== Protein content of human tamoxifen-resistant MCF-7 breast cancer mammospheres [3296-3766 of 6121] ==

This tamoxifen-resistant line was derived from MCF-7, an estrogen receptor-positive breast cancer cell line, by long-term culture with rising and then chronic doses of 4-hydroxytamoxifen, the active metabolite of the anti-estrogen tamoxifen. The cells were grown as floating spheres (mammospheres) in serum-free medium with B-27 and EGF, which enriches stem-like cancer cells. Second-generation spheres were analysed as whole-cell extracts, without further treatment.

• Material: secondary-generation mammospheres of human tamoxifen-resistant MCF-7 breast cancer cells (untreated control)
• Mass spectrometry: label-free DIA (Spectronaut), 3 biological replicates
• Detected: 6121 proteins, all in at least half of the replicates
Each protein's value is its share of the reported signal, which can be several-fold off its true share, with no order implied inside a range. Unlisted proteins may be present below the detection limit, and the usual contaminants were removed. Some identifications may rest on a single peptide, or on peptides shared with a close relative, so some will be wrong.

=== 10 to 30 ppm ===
• AAAS
• AARSD1
• ACAD8
• ACKR3
• ACR
• ACTL10
• ADAM17
• ADCY5
• AGFG2
• AIDA
• AMDHD2
• ANAPC1
• ANAPC10
• ANAPC16
• ANKRD52
• ANLN
• APC
• APOL2
• AR
• ARFGAP3
• ARHGEF6
• ARK2N
• ARMH3
• ARRDC1
• ASDURF
• ATRIP
• ATRN
• AVEN
• B4GALT1
• BAIAP2
• BCKDHA
• BCL10
• BCL7B
• BLOC1S4
• BORCS7
• BRD7
• BSPRY
• BTAF1
• BUD13
• CA5B
• CAND2
• CAPG
• CARD19
• CARS1
• CCDC12
• CCDC127
• CCDC134
• CCDC137
• CCDC9
• CCNC
• CCND1
• CD47
• CDC27
• CDC37
• CDC42EP5
• CDCA3
• CDK5RAP1
• CDK5RAP3
• CDKAL1
• CEP170B
• CERCAM
• CERS1
• CETN2
• CGREF1
• CHKA
• CHMP7
• CHST14
• CIAPIN1
• CLCN3
• CLK3
• CLN6
• CLUAP1
• CMC4
• CNOT4
• COX18
• CPS1
• CRELD1
• CRLF3
• CTBS
• CTNND2
• CUTA
• CUX1
• CYP20A1
• DAAM1
• DAP3
• DCAF13
• DCAF5
• DCAF8
• DCTN6
• DDA1
• DDRGK1
• DDX20
• DDX28
• DDX46
• DDX59
• DHFR
• DHRS11
• DHX8
• DIP2A
• DIS3L2
• DMAC1
• DMXL2
• DNAH8
• DNAJA4
• DNAJB7
• DNAJC30
• DOCK6
• DOLK
• DPH1
• DPH5
• DSG2
• DTNBP1
• E2F4
• EAPP
• EARS2
• ECD
• EDARADD
• EEF1AKMT1
• EEF1AKMT4
• EIF1
• EIF4A2
• EIF4EBP1
• ELF1
• ENDOD1
• EP300
• EPHB4
• EPS8
• ERVK3-1
• FAAH
• FADD
• FAIM
• FAM98C
• FARP1
• FASTKD5
• FBXO45
• FBXW9
• FCF1
• FHIT
• FLAD1
• FLCN
• FOXP1
• FRMD6
• GAMT
• GDAP2
• GEMIN6
• GK/GK3
• GLMN
• GMEB2
• GNL2
• GOLGA7
• GOLM2
• GPN3
• GRID2IP
• GTF2E1
• GTF2E2
• GTF2H4
• GTF3C3
• GXYLT1
• HDGFL2
• HEBP1
• HECTD3
• HELZ2
• HEMK2
• HERC1
• HERPUD1
• HLA-A
• HLCS
• HMG20B
• HMGCR
• HRH4
• HSPA13
• HUS1
• ICOSLG
• INTS2
• ISY1
• ITGA2
• ITGB5
• KAT8
• KCMF1
• KDELR3
• KIAA1143
• KIAA1191
• KIF13B
• KIF16B
• KIF20A
• KIF2A
• KIF2C
• KIF3A
• KIN
• KNTC1
• KPNA1
• LDLR
• LENG1
• LGALSL
• LGMN
• LIN54
• LMBRD1
• LPIN3
• LYRM2
• LYRM4
• MACO1
• MADD
• MAP2K4
• MB21D2
• MBNL1
• MBOAT2
• MED10
• MED18
• MED25
• MED28
• MED4
• METTL16
• METTL17
• METTL21A
• MGAT4A
• MIB1
• MIGA2
• MINDY3
• MIS12
• MIX23
• MKRN2
• MLLT11
• MMAA
• MOB1B
• MPHOSPH8
• MRGPRG-AS1
• MROH1
• MRPL51
• MRPL52
• MRPS18A
• MTERF4
• MTLN
• MTMR6
• MTSS2
• MUL1
• NAA30
• NCK1
• NDUFAF4
• NECTIN4
• NEMP1
• NFXL1
• NFYA
• NIFK
• NOP53
• NOSIP
• NOTCH3
• NR2F2
• NSA2
• NSL1
• NSUN6
• NUDCD3
• NUDT8
• NUP155
• NUP35
• NUSAP1
• ORMDL1
• OSBP2
• OSBPL11
• OSBPL9
• OSGEPL1
• OTUD7B
• OXCT1
• P3H1
• PABIR2
• PACSIN2
• PACSIN3
• PALS1
• PAN2
• PARP9
• PAXIP1
• PBLD
• PDK1
• PDSS2
• PECR
• PEX1
• PEX14
• PEX5
• PGM1
• PHACTR2
• PHC2
• PIK3C2A
• PKN1
• PKN2
• PLEKHF1
• PLOD2
• PLXNA3
• PM20D2
• PMS2
• PNMA1
• POGLUT1
• POLDIP3
• POLR1D
• POLR1E
• POLR1F
• POP5
• POU2F1
• PPCDC
• PPM1L
• PPP1R18
• PPP2R2D
• PPP3R1
• PPP6R3
• PRKAB1
• PRKAR2A
• PRKCA
• PRKRIP1
• PRMT9
• PROM2
• PRSS23
• PSMB8
• PTPMT1
• PTPN12
• PTPRJ
• PVR
• PWP1
• PWP2
• QRSL1
• QSOX2
• RAB17
• RAB19
• RAB4A
• RABGGTB
• RBFA
• RBM19
• RBM34
• RBM4
• REEP3
• RELCH
• RET
• REXO4
• RINT1
• RIPK2
• RMND5A
• RNF167
• RNF169
• RNF214
• RNF5
• RP2
• RPL15
• RPS6KA5
• RRP36
• RSBN1
• RUFY2
• SAP30
• SAPCD2
• SART3
• SBNO1
• SBNO2
• SCAF1
• SCD5
• SDC4
• SDF2
• SENP3
• SETD1A
• SEZ6L2
• SGF29
• SH3BP4
• SHANK2
• SHCBP1
• SIAE
• SIDT1
• SLC12A7
• SLC12A9
• SLC19A1
• SLC19A2
• SLC25A16
• SLC25A19
• SLC26A4
• SLC30A5
• SLC30A6
• SLC33A1
• SLC35B4
• SLC37A1
• SLC38A7
• SLC39A14
• SLC9A1
• SMAD4
• SMARCAD1
• SMARCB1
• SMARCC2
• SMARCD1
• SMIM1
• SMIM12
• SNIP1
• SNX18
• SNX8
• SORL1
• SOX9
• SP3
• SPAG1
• SPDL1
• SRSF4
• SRSF6
• STAT5B
• STBD1
• STK32C
• STX18
• SUDS3
• SUZ12
• SYNE1
• SYT7
• TAMM41
• TAOK2
• TAOK3
• TBC1D2B
• TBC1D30
• TBC1D9
• TBCEL
• TCEAL1
• TDRD7
• TGFBRAP1
• THBS1
• THOC5
• TMEM147
• TMEM168
• TMEM237
• TMEM30B
• TMEM38B
• TMEM50A
• TMEM68
• TMEM9B
• TOR1AIP1
• TPX2
• TRAF7
• TRAPPC11
• TRAPPC2/TRAPPC2B
• TRIM27
• TRIM3
• TRIM37
• TRIP6
• TSEN15
• TSSC4
• TTC4
• TYW1
• UBA5
• UCKL1
• UMAD1
• UNC13D
• UPK2
• URB1
• URI1
• UTP23
• UTP25
• VARS2
• VHL
• VIRMA
• VPS13A
• VPS36
• VPS39
• VPS52
• WDR37
• WDR75
• WDR83OS
• WNK1
• WRAP53
• XPO7
• YAF2
• YBEY
• YJU2
• YPEL5
• YTHDF1
• ZBTB7A
• ZDHHC20
• ZFP91
• ZMYND8
• ZNF24
• ZNF446
• ZNF687
• ZNF740
• ZNF768
• ZNRF1